**GPX1 knockdown versus control shRNA in human T-5H-FC#1 myxoid liposarcoma model cells**

GPX1 is a selenium-containing glutathione peroxidase that removes hydrogen peroxide. In this myxoid liposarcoma progression model it rises as cancer stem cell-like tumorsphere populations are enriched. T-5H-FC#1 cells were derived from FUS-CHOP-transformed human mesenchymal stem cells after passage as tumours in mice. Adherent T-5H-FC#1 cultures carrying an shRNA against GPX1 were compared with cells carrying a non-targeting shRNA.

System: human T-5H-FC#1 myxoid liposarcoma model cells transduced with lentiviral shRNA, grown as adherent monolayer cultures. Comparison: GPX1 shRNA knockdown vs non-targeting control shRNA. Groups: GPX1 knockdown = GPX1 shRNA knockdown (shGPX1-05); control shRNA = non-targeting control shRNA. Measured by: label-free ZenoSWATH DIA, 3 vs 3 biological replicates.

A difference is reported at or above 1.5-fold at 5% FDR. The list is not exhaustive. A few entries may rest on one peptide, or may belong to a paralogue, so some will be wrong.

Of 5895 proteins tested, 51 were higher and 109 lower in “GPX1 knockdown” than in “control shRNA”.

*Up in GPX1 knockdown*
- PRXL2A, Peroxiredoxin-like 2A | 5×, 3/3 agree
- GPNMB, Transmembrane glycoprotein NMB | 4.7×, 3/3 agree
- PDCD4, Programmed cell death protein 4 | 4.4×, 3/3 agree
- ABI3BP, Target of Nesh-SH3 | 4×, 3/3 agree
- NAMPT, Nicotinamide phosphoribosyltransferase | 3.7×, 3/3 agree
- MAPK13, Mitogen-activated protein kinase 13 | 3.6×, 3/3 agree
- DPP4, Dipeptidyl peptidase 4 | 3.4×, 3/3 agree
- MME, Neprilysin | 2.8×, 3/3 agree
- NMES1, Normal mucosa of esophagus-specific gene 1 protein | 2.8×, 3/3 agree
- FCGRT, IgG receptor FcRn large subunit p51 | 2.8×, 3/3 agree
- ANPEP, Aminopeptidase N | 2.7×, 3/3 agree
- LCP1, Plastin-2 | 2.6×, 3/3 agree
- OCIAD2, OCIA domain-containing protein 2 | 2.5×, 3/3 agree
- PTGES, Prostaglandin E synthase | 2.4×, 3/3 agree
- NDRG1, Protein NDRG1 | 2.1×, 3/3 agree
- MGST1, Microsomal glutathione S-transferase 1 | 2.1×, 3/3 agree
- CYSTM1, Cysteine-rich and transmembrane domain-containing protein 1 | 2.1×, 3/3 agree
- CTSA, Lysosomal protective protein | 2×, 3/3 agree
- NT5DC2, 5'-nucleotidase domain-containing protein 2 | 2×, 3/3 agree
- TSPAN6, Tetraspanin-6 | 2×, 3/3 agree
- PDF, Peptide deformylase, mitochondrial | 2×, 3/3 agree
- UPP1, Uridine phosphorylase 1 | 1.9×, 3/3 agree
- CNTNAP1, Contactin-associated protein 1 | 1.9×, 3/3 agree
- RAB13, Ras-related protein Rab-13 | 1.9×, 3/3 agree
- TTYH3, Protein tweety homolog 3 | 1.9×, 3/3 agree
- VIM, Vimentin | 1.9×, 3/3 agree
- ATP2B3, Plasma membrane calcium-transporting ATPase 3 | 1.9×, 3/3 agree
- MRPS12, Small ribosomal subunit protein uS12m | 1.9×, 3/3 agree
- ERAP2, Endoplasmic reticulum aminopeptidase 2 | 1.8×, 3/3 agree
- EEF2K, Eukaryotic elongation factor 2 kinase | 1.8×, 3/3 agree
- TPP1, Tripeptidyl-peptidase 1 | 1.8×, 3/3 agree
- CARS2, Probable cysteine--tRNA ligase, mitochondrial | 1.8×, 3/3 agree
- TARS2, Threonine--tRNA ligase, mitochondrial | 1.8×, 3/3 agree
- TBC1D5, TBC1 domain family member 5 | 1.8×, 3/3 agree
- ITGB5, Integrin beta-5 | 1.8×, 3/3 agree
- PCID2, PCI domain-containing protein 2 | 1.8×, 3/3 agree
- DBN1, Drebrin | 1.8×, 3/3 agree
- ITGA3, Integrin alpha-3 | 1.8×, 3/3 agree
- AMDHD2, N-acetylglucosamine-6-phosphate deacetylase | 1.8×, 3/3 agree
- FOXRED1, FAD-dependent oxidoreductase domain-containing protein 1 | 1.7×, 3/3 agree
- ATP2B1, Plasma membrane calcium-transporting ATPase 1 | 1.7×, 3/3 agree
- TUSC3, Dolichyl-diphosphooligosaccharide--protein glycosyltransferase subunit TUSC3 | 1.7×, 3/3 agree
- ATG7, Ubiquitin-like modifier-activating enzyme ATG7 | 1.7×, 3/3 agree
- PYCR2, Pyrroline-5-carboxylate reductase 2 | 1.7×, 3/3 agree
- GFPT2, Glutamine--fructose-6-phosphate aminotransferase [isomerizing] 2 | 1.7×, 3/3 agree
- FDFT1, Squalene synthase | 1.6×, 3/3 agree
- RAC2, Ras-related C3 botulinum toxin substrate 2 | 1.6×, 3/3 agree
- AGTRAP, Type-1 angiotensin II receptor-associated protein | 1.6×, 3/3 agree
- MYLK, Myosin light chain kinase, smooth muscle | 1.6×, 3/3 agree
- LSS, Lanosterol synthase | 1.6×, 3/3 agree
- TWF2, Twinfilin-2 | 1.5×, 3/3 agree

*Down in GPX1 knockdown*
- OAS2, 2'-5'-oligoadenylate synthase 2 | 9.1×, 2/2 agree
- CNN1, Calponin-1 | 7.5×, 3/3 agree
- HLA-B, HLA class I histocompatibility antigen, B alpha chain | 6.5×, 3/3 agree
- ZFYVE19, Abscission/NoCut checkpoint regulator | 4.9×, 3/3 agree
- IFIT3, Interferon-induced protein with tetratricopeptide repeats 3 | 4.8×, 3/3 agree
- F3, Tissue factor | 4.5×, 3/3 agree
- RND3, Rho-related GTP-binding protein RhoE | 3.7×, 3/3 agree
- IFIT1, Antiviral innate immune response effector IFIT1 | 3.5×, 3/3 agree
- IGFBP3, Insulin-like growth factor-binding protein 3 | 3.3×, 2/2 agree
- SAMHD1, Deoxynucleoside triphosphate triphosphohydrolase SAMHD1 | 3.2×, 3/3 agree
- CLSPN, Claspin | 3.1×, 3/3 agree
- IFI35, Interferon-induced 35 kDa protein | 3.1×, 3/3 agree
- NMI, N-myc-interactor | 3×, 3/3 agree
- RHOB, Rho-related GTP-binding protein RhoB | 3×, 2/2 agree
- THBS1, Thrombospondin-1 | 3×, 3/3 agree
- SPRY4, Protein sprouty homolog 4 | 3×, 2/2 agree
- METAP2, Methionine aminopeptidase 2 | 3×, 3/3 agree
- IFIT2, Interferon-induced protein with tetratricopeptide repeats 2 | 3×, 3/3 agree
- LXN, Latexin | 3×, 3/3 agree
- GBP1, Guanylate-binding protein 1 | 2.9×, 3/3 agree
- LMO7, LIM domain only protein 7 | 2.8×, 3/3 agree
- TPM1, Tropomyosin alpha-1 chain | 2.7×, 3/3 agree
- OAS3, 2'-5'-oligoadenylate synthase 3 | 2.7×, 2/2 agree
- SLC30A1, Proton-coupled zinc antiporter SLC30A1 | 2.6×, 3/3 agree
- FGF1, Fibroblast growth factor 1 | 2.6×, 2/2 agree
- IL6ST, Interleukin-6 receptor subunit beta | 2.6×, 2/2 agree
- IRF9, Interferon regulatory factor 9 | 2.6×, 3/3 agree
- FAM107B, Protein FAM107B | 2.6×, 3/3 agree
- SHFL, Shiftless antiviral inhibitor of ribosomal frameshifting protein | 2.6×, 3/3 agree
- SPDL1, Protein Spindly | 2.5×, 3/3 agree
- PALLD, Palladin | 2.5×, 3/3 agree
- ESM1, Endothelial cell-specific molecule 1 | 2.5×, 3/3 agree
- CCN1, CCN family member 1 | 2.5×, 3/3 agree
- MOCS2 | 2.4×, 3/3 agree
- H1-3, Histone H1.3 | 2.4×, 3/3 agree
- HMGCS1, Hydroxymethylglutaryl-CoA synthase, cytoplasmic | 2.4×, 3/3 agree
- GPATCH11, G patch domain-containing protein 11 | 2.4×, 3/3 agree
- PLSCR1, Phospholipid scramblase 1 | 2.4×, 3/3 agree
- POSTN, Periostin | 2.4×, 2/2 agree
- NEXN, Nexilin | 2.3×, 3/3 agree
- PITPNB, Phosphatidylinositol transfer protein beta isoform | 2.3×, 3/3 agree
- DDAH1, N(G),N(G)-dimethylarginine dimethylaminohydrolase 1 | 2.3×, 3/3 agree
- TJP2, Tight junction protein 2 | 2.3×, 3/3 agree
- TAGLN, Transgelin | 2.3×, 3/3 agree
- STAT1, Signal transducer and activator of transcription 1-alpha/beta | 2.3×, 3/3 agree
- DNAJB4, DnaJ homolog subfamily B member 4 | 2.3×, 3/3 agree
- ISG15, Ubiquitin-like protein ISG15 | 2.3×, 3/3 agree
- EEF1A2, Elongation factor 1-alpha 2 | 2.3×, 3/3 agree
- COL1A1, Collagen alpha-1(I) chain | 2.3×, 3/3 agree
- CCND1, G1/S-specific cyclin-D1 | 2.2×, 3/3 agree
- FN1, Fibronectin | 2.2×, 3/3 agree
- LIMA1, LIM domain and actin-binding protein 1 | 2.2×, 3/3 agree
- LGALS1, Galectin-1 | 2.2×, 3/3 agree
- CCN2, CCN family member 2 | 2.2×, 3/3 agree
- PAWR, PRKC apoptosis WT1 regulator protein | 2.2×, 3/3 agree
- INHBA, Inhibin beta A chain | 2.2×, 3/3 agree
- HELZ2, 3'-5' exoribonuclease HELZ2 | 2.2×, 3/3 agree
- DR1, Protein Dr1 | 2.1×, 3/3 agree
- UBQLN2, Ubiquilin-2 | 2.1×, 3/3 agree
- CRYZ, Quinone oxidoreductase | 2.1×, 3/3 agree
- PDLIM5, PDZ and LIM domain protein 5 | 2.1×, 3/3 agree
- DNTTIP2, Deoxynucleotidyltransferase terminal-interacting protein 2 | 2.1×, 3/3 agree
- YBX3, Y-box-binding protein 3 | 2.1×, 3/3 agree
- DSP, Desmoplakin | 2.1×, 3/3 agree
- SP100, Nuclear autoantigen Sp-100 | 2.1×, 3/3 agree
- NR2C2AP, Nuclear receptor 2C2-associated protein | 2×, 3/3 agree
- C1orf52, UPF0690 protein C1orf52 | 2×, 3/3 agree
- ANLN, Anillin | 2×, 3/3 agree
- LAP3, Cytosol aminopeptidase | 2×, 3/3 agree
- SERPINB9, Serpin B9 | 2×, 2/2 agree
- PPIL3, Peptidyl-prolyl cis-trans isomerase-like 3 | 2×, 3/3 agree
- SASH1, SAM and SH3 domain-containing protein 1 | 2×, 3/3 agree
- HLA-A, HLA class I histocompatibility antigen, A alpha chain | 1.9×, 3/3 agree
- SPARC, SPARC | 1.9×, 3/3 agree
- PDE6D, Retinal rod rhodopsin-sensitive cGMP 3',5'-cyclic phosphodiesterase subunit delta | 1.9×, 3/3 agree
- DNMT1, DNA (cytosine-5)-methyltransferase 1 | 1.9×, 3/3 agree
- CASP7, Caspase-7 | 1.9×, 3/3 agree
- UBAP2, Ubiquitin-associated protein 2 | 1.9×, 3/3 agree
- ALAD, Delta-aminolevulinic acid dehydratase | 1.9×, 3/3 agree
- LMCD1, LIM and cysteine-rich domains protein 1 | 1.9×, 3/3 agree
- RDH10, Retinol dehydrogenase 10 | 1.9×, 3/3 agree
- LUZP1, Leucine zipper protein 1 | 1.9×, 3/3 agree
- GLMP, Glycosylated lysosomal membrane protein | 1.9×, 3/3 agree
- COL1A2, Collagen alpha-2(I) chain | 1.8×, 3/3 agree
- ARHGAP29, Rho GTPase-activating protein 29 | 1.8×, 3/3 agree
- CDK6, Cyclin-dependent kinase 6 | 1.8×, 3/3 agree
- SLC9A3R2 | 1.8×, 3/3 agree
- DDX58 | 1.8×, 3/3 agree
- CNN3, Calponin-3 | 1.8×, 3/3 agree
- NECAP1, Adaptin ear-binding coat-associated protein 1 | 1.8×, 3/3 agree
- IFI44, Interferon-induced protein 44 | 1.8×, 3/3 agree
- IMPDH1, Inosine-5'-monophosphate dehydrogenase 1 | 1.8×, 3/3 agree
- SQSTM1, Sequestosome-1 | 1.8×, 3/3 agree
- CTNNB1, Catenin beta-1 | 1.8×, 3/3 agree
- PHLDB2, Pleckstrin homology-like domain family B member 2 | 1.8×, 3/3 agree
- FTH1, Ferritin heavy chain | 1.7×, 3/3 agree
- OASL, 2'-5'-oligoadenylate synthase-like protein | 1.7×, 3/3 agree
- ICAM1, Intercellular adhesion molecule 1 | 1.7×, 3/3 agree
- RAB23, Ras-related protein Rab-23 | 1.7×, 3/3 agree
- TGM2, Protein-glutamine gamma-glutamyltransferase 2 | 1.7×, 3/3 agree
- HLA-C, HLA class I histocompatibility antigen, C alpha chain | 1.7×, 3/3 agree
- H1-4, Histone H1.4 | 1.7×, 3/3 agree
- GJA1, Gap junction alpha-1 protein | 1.7×, 3/3 agree
- MORF4L2, Mortality factor 4-like protein 2 | 1.6×, 3/3 agree
- CNN2, Calponin-2 | 1.6×, 3/3 agree
- KIF23, Kinesin-like protein KIF23 | 1.6×, 3/3 agree
- FHL2, Four and a half LIM domains protein 2 | 1.6×, 3/3 agree
- ITGA2, Integrin alpha-2 | 1.6×, 3/3 agree
- RRM2, Ribonucleoside-diphosphate reductase subunit M2 | 1.6×, 3/3 agree

Many interferon-stimulated proteins are lower after knockdown: OAS2, OAS3, IFIT1-3, IFI35, GBP1, IRF9, NMI, SP100 and HLA class I. The IL-6 co-receptor IL6ST and contractile proteins such as calponin-1 and tropomyosin are also lower. GPX1 itself was not significantly lower in this measurement, so the knockdown is not confirmed at the proteome level. Only one shRNA sequence was profiled, so off-target effects cannot be excluded.